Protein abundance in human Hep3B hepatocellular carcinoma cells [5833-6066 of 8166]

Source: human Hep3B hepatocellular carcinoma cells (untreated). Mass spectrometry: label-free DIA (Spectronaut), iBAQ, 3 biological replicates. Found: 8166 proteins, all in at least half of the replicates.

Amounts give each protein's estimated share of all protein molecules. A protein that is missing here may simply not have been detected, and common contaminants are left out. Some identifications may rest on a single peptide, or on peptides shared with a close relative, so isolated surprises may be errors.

symbol	description	amount (ppm)
TUT1	Speckle targeted PIP5K1A-regulated poly(A) polymerase	2.5
DHRS11	Dehydrogenase/reductase SDR family member 11	2.5
PI4K2B	Phosphatidylinositol 4-kinase type 2-beta	2.5
HEATR6	HEAT repeat-containing protein 6	2.5
SLC43A1	Large neutral amino acids transporter small subunit 3	2.5
HHEX	Hematopoietically-expressed homeobox protein HHEX	2.5
POLR3E	DNA-directed RNA polymerase III subunit RPC5	2.5
PMS1	PMS1 protein homolog 1	2.5
SLC35A2	UDP-galactose translocator	2.5
GAB1	GRB2-associated-binding protein 1	2.5
ACD	Adrenocortical dysplasia protein homolog	2.5
PRKAB2	5'-AMP-activated protein kinase subunit beta-2	2.5
GTPBP6	Putative GTP-binding protein 6	2.5
TSPAN14	Tetraspanin-14	2.5
ZMYM4	Zinc finger MYM-type protein 4	2.5
HSD3B7	3 beta-hydroxysteroid dehydrogenase type 7	2.5
NAGA	Alpha-N-acetylgalactosaminidase	2.5
MUL1	Mitochondrial ubiquitin ligase activator of NFKB 1	2.5
MMADHC	Cobalamin trafficking protein CblD	2.5
FKBP1B	Peptidyl-prolyl cis-trans isomerase FKBP1B	2.5
CTSL	Procathepsin L	2.5
TEDC1	Tubulin epsilon and delta complex protein 1	2.5
NRBF2	Nuclear receptor-binding factor 2	2.5
OLFML3	Olfactomedin-like protein 3	2.5
UMAD1	UBAP1-MVB12-associated (UMA)-domain containing protein 1	2.5
MXRA7	Matrix-remodeling-associated protein 7	2.5
SCFD2	Sec1 family domain-containing protein 2	2.5
CFI	Complement factor I	2.5
SLC35D2	Nucleotide sugar transporter SLC35D2	2.5
SBNO2	Protein strawberry notch homolog 2	2.5
EXTL2	Exostosin-like 2	2.5
MGAT4A	Alpha-1,3-mannosyl-glycoprotein 4-beta-N-acetylglucosaminyltransferase A	2.5
MON1B	Vacuolar fusion protein MON1 homolog B	2.5
ARHGEF28	Rho guanine nucleotide exchange factor 28	2.5
MED6	Mediator of RNA polymerase II transcription subunit 6	2.5
FOXP4	Forkhead box protein P4	2.5
CAMK2G	Calcium/calmodulin-dependent protein kinase type II subunit gamma	2.5
BLTP3B	Bridge-like lipid transfer protein family member 3B	2.5
PAAT	ATPase PAAT	2.5
RSAD1	Radical S-adenosyl methionine domain-containing protein 1, mitochondrial	2.5
SIPA1L3	Signal-induced proliferation-associated 1-like protein 3	2.5
TMC7	Transmembrane channel-like protein 7	2.5
CDR2	Cerebellar degeneration-related protein 2	2.4
FOXA3	Hepatocyte nuclear factor 3-gamma	2.4
RPS6KA4	Ribosomal protein S6 kinase alpha-4	2.4
ALG14	UDP-N-acetylglucosamine transferase subunit ALG14	2.4
CAMK1D	Calcium/calmodulin-dependent protein kinase type 1D	2.4
SVIL	Supervillin	2.4
TSC2	Tuberin	2.4
DUSP11	RNA/RNP complex-1-interacting phosphatase	2.4
LIPC	Hepatic triacylglycerol lipase	2.4
ZNF219	Zinc finger protein 219	2.4
RERE	Arginine-glutamic acid dipeptide repeats protein	2.4
KIRREL1	Kin of IRRE-like protein 1	2.4
IRF2BPL	Probable E3 ubiquitin-protein ligase IRF2BPL	2.4
C18orf21	UPF0711 protein C18orf21	2.4
HCFC2	Host cell factor 2	2.4
PROS1	Vitamin K-dependent protein S	2.4
PRMT7	Protein arginine N-methyltransferase 7	2.4
CCDC102A	Coiled-coil domain-containing protein 102A	2.4
TMEM184A	Transmembrane protein 184A	2.4
FBXO17	F-box only protein 17	2.4
DVL1	Segment polarity protein dishevelled homolog DVL-1	2.4
TANC1	Protein TANC1	2.4
TULP3	Tubby-related protein 3	2.4
ZMYND11	Zinc finger MYND domain-containing protein 11	2.4
IRS1	Insulin receptor substrate 1	2.4
AP3B2	AP-3 complex subunit beta-2	2.4
ANKRD13A	Ankyrin repeat domain-containing protein 13A	2.4
CLK3	Dual specificity protein kinase CLK3	2.4
BRD9	Bromodomain-containing protein 9	2.4
DDB2	DNA damage-binding protein 2	2.4
KIAA1671	Uncharacterized protein KIAA1671	2.4
MMP15	Matrix metalloproteinase-15	2.4
GALNT10	Polypeptide N-acetylgalactosaminyltransferase 10	2.4
CTU1	Cytoplasmic tRNA 2-thiolation protein 1	2.4
FAM118B	Protein FAM118B	2.4
B3GLCT	Beta-1,3-glucosyltransferase	2.4
ATRX	Transcriptional regulator ATRX	2.4
ZNF92	Zinc finger protein 92	2.4
STIL	SCL-interrupting locus protein	2.4
RAB27B	Ras-related protein Rab-27B	2.4
GPATCH11	G patch domain-containing protein 11	2.4
CADPS2	Calcium-dependent secretion activator 2	2.4
NUBPL	Iron-sulfur cluster transfer protein NUBPL	2.4
RAB28	Ras-related protein Rab-28	2.4
CP	Ceruloplasmin	2.4
RNF146	E3 ubiquitin-protein ligase RNF146	2.4
CMTM3	CKLF-like MARVEL transmembrane domain-containing protein 3	2.4
DDX31	ATP-dependent DNA helicase DDX31	2.4
USP22	Ubiquitin carboxyl-terminal hydrolase 22	2.4
CYB5R2	NADH-cytochrome b5 reductase 2	2.3
PPP1R9B	Neurabin-2	2.3
ACTR5	Actin-related protein 5	2.3
NAA38	N-alpha-acetyltransferase 38, NatC auxiliary subunit	2.3
THBS4	Thrombospondin-4	2.3
MIB2	E3 ubiquitin-protein ligase MIB2	2.3
DDX19B	ATP-dependent RNA helicase DDX19B	2.3
WDR45B	WD repeat domain phosphoinositide-interacting protein 3	2.3
POLE	DNA polymerase epsilon catalytic subunit A	2.3
ZNF629	Zinc finger protein 629	2.3
FOCAD	Focadhesin	2.3
LRP1	Prolow-density lipoprotein receptor-related protein 1	2.3
SIRT1	NAD-dependent protein deacetylase sirtuin-1	2.3
CTDNEP1	CTD nuclear envelope phosphatase 1	2.3
CRYM	Ketimine reductase mu-crystallin	2.3
TRRAP	Transformation/transcription domain-associated protein	2.3
PDP1	[Pyruvate dehydrogenase [acetyl-transferring]]-phosphatase 1, mitochondrial	2.3
TOP3B	DNA topoisomerase 3-beta-1	2.3
PAXIP1	PAX-interacting protein 1	2.3
SETDB1	Histone-lysine N-methyltransferase SETDB1	2.3
NTAN1	Protein N-terminal asparagine amidohydrolase	2.3
ACSM2B	Acyl-coenzyme A synthetase ACSM2B, mitochondrial	2.3
OCC1	Overexpressed in colon carcinoma 1 protein	2.3
MYO1F	Unconventional myosin-If	2.3
PRKD3	Serine/threonine-protein kinase D3	2.3
RNASEH1	Ribonuclease H1	2.3
DPP7	Dipeptidyl peptidase 2	2.3
SH3TC1	SH3 domain and tetratricopeptide repeat-containing protein 1	2.3
TMEM38B	Trimeric intracellular cation channel type B	2.3
RGS19	Regulator of G-protein signaling 19	2.3
SPG7	Mitochondrial inner membrane m-AAA protease component paraplegin	2.3
AEBP2	Zinc finger protein AEBP2	2.3
RMI1	RecQ-mediated genome instability protein 1	2.3
IPO13	Importin-13	2.3
MAP3K11	Mitogen-activated protein kinase kinase kinase 11	2.3
ATG2A	Autophagy-related protein 2 homolog A	2.3
DNAJB14	DnaJ homolog subfamily B member 14	2.3
DCAF1	DDB1- and CUL4-associated factor 1	2.3
GBA2	Non-lysosomal glucosylceramidase	2.3
OSBPL5	Oxysterol-binding protein-related protein 5	2.3
CDC25C	M-phase inducer phosphatase 3	2.3
NAF1	H/ACA ribonucleoprotein complex non-core subunit NAF1	2.3
UGT2B4	UDP-glucuronosyltransferase 2B4	2.3
RMC1	Regulator of MON1-CCZ1 complex	2.3
PTPN9	Tyrosine-protein phosphatase non-receptor type 9	2.3
SMOC1	SPARC-related modular calcium-binding protein 1	2.3
AP5S1	AP-5 complex subunit sigma-1	2.3
SIGIRR	Single Ig IL-1-related receptor	2.3
RNF185	E3 ubiquitin-protein ligase RNF185	2.3
TRAPPC13	Trafficking protein particle complex subunit 13	2.3
POLR1H	DNA-directed RNA polymerase I subunit RPA12	2.2
FURIN	Furin	2.2
HOOK2	Protein Hook homolog 2	2.2
C4BPA	C4b-binding protein alpha chain	2.2
TRIM15	E3 ubiquitin-protein ligase TRIM15	2.2
NCAPH2	Condensin-2 complex subunit H2	2.2
CDCA7	Cell division cycle-associated protein 7	2.2
DTX3L	E3 ubiquitin-protein ligase DTX3L	2.2
ATAT1	Alpha-tubulin N-acetyltransferase 1	2.2
GORAB	RAB6-interacting golgin	2.2
TXNDC11	Thioredoxin domain-containing protein 11	2.2
PHC3	Polyhomeotic-like protein 3	2.2
LZTR1	Leucine-zipper-like transcriptional regulator 1	2.2
RNF34	E3 ubiquitin-protein ligase RNF34	2.2
TRNAU1AP	tRNA selenocysteine 1-associated protein 1	2.2
CARD10	Caspase recruitment domain-containing protein 10	2.2
LIN9	Protein lin-9 homolog	2.2
SLC12A9	Solute carrier family 12 member 9	2.2
GPAT4	Glycerol-3-phosphate acyltransferase 4	2.2
SOS1	Son of sevenless homolog 1	2.2
G6PC3	Glucose-6-phosphatase 3	2.2
B3GNT2	N-acetyllactosaminide beta-1,3-N-acetylglucosaminyltransferase 2	2.2
CTNND2	Catenin delta-2	2.2
LENG8	Leukocyte receptor cluster member 8	2.2
DPP8	Dipeptidyl peptidase 8	2.2
PDE4DIP	Myomegalin	2.2
CIR1	Corepressor interacting with RBPJ 1	2.2
ARL6	ADP-ribosylation factor-like protein 6	2.2
KHNYN	Protein KHNYN	2.2
SEC22A	Vesicle-trafficking protein SEC22a	2.2
FAM50B	Protein FAM50B	2.2
TCP11L1	T-complex protein 11-like protein 1	2.2
DONSON	Protein downstream neighbor of Son	2.2
RGL2	Ral guanine nucleotide dissociation stimulator-like 2	2.2
GMEB2	Glucocorticoid modulatory element-binding protein 2	2.2
GDE1	Glycerophosphodiester phosphodiesterase 1	2.2
WRN	Bifunctional 3'-5' exonuclease/ATP-dependent helicase WRN	2.2
ANKRD52	Serine/threonine-protein phosphatase 6 regulatory ankyrin repeat subunit C	2.2
GCH1	GTP cyclohydrolase 1	2.2
NDST1	Bifunctional heparan sulfate N-deacetylase/N-sulfotransferase 1	2.2
CTSH	Pro-cathepsin H	2.2
TOMM40L	Mitochondrial import receptor subunit TOM40B	2.2
DTWD2	tRNA-uridine aminocarboxypropyltransferase 2	2.2
CAMLG	Guided entry of tail-anchored proteins factor CAMLG	2.2
RCCD1	RCC1 domain-containing protein 1	2.2
PEX1	Peroxisomal ATPase PEX1	2.2
TMEM245	Transmembrane protein 245	2.2
SLC16A7	Monocarboxylate transporter 2	2.2
FAM168A	Protein FAM168A	2.1
CENPH	Centromere protein H	2.1
TEFM	Transcription elongation factor, mitochondrial	2.1
TXNL4A	Thioredoxin-like protein 4A	2.1
USH1C	Harmonin	2.1
RFX5	DNA-binding protein RFX5	2.1
STAT5B	Signal transducer and activator of transcription 5B	2.1
ELL2	RNA polymerase II elongation factor ELL2	2.1
TMEM63B	Mechanosensitive cation channel TMEM63B	2.1
EXT2	Exostosin-2	2.1
BAK1	Bcl-2 homologous antagonist/killer	2.1
SLX4	Structure-specific endonuclease subunit SLX4	2.1
IDNK	Probable gluconokinase	2.1
PAGR1	PAXIP1-associated glutamate-rich protein 1	2.1
CRACD	Capping protein-inhibiting regulator of actin dynamics	2.1
METTL21A	Protein N-lysine methyltransferase METTL21A	2.1
NEPRO	Nucleolus and neural progenitor protein	2.1
PANK3	Pantothenate kinase 3	2.1
TAF3	Transcription initiation factor TFIID subunit 3	2.1
UQCC6	Ubiquinol-cytochrome c reductase complex assembly factor 6	2.1
PTP4A2	Protein tyrosine phosphatase type IVA 2	2.1
ARFGEF3	Brefeldin A-inhibited guanine nucleotide-exchange protein 3	2.1
CKAP2L	Cytoskeleton-associated protein 2-like	2.1
PEMT	Phosphatidylethanolamine N-methyltransferase	2.1
RABGAP1L	Rab GTPase-activating protein 1-like	2.1
STK10	Serine/threonine-protein kinase 10	2.1
TNRC6B	Trinucleotide repeat-containing gene 6B protein	2.1
IGSF8	Immunoglobulin superfamily member 8	2.1
RBKS	Ribokinase	2.1
ITPR2	Inositol 1,4,5-trisphosphate-gated calcium channel ITPR2	2.1
MICALL2	MICAL-like protein 2	2.1
CCNT2	Cyclin-T2	2.1
BCL2L2	Bcl-2-like protein 2	2.1
ZFYVE27	Protrudin	2.1
SKA2	Spindle and kinetochore-associated protein 2	2.1
PCNT	Pericentrin	2.1
CYBA	Cytochrome b-245 light chain	2.1
LINC02877	Putative uncharacterized protein encoded by LINC02877	2.1
FAM76B	Protein FAM76B	2.1
MTFR1	Mitochondrial fission regulator 1	2.1
VTI1A	Vesicle transport through interaction with t-SNAREs homolog 1A	2.1
SLC22A9	Organic anion transporter 7	2.1
PGM2L1	Glucose 1,6-bisphosphate synthase	2.1
TEX2	Testis-expressed protein 2	2.1
CCM2	Cerebral cavernous malformations 2 protein	2.1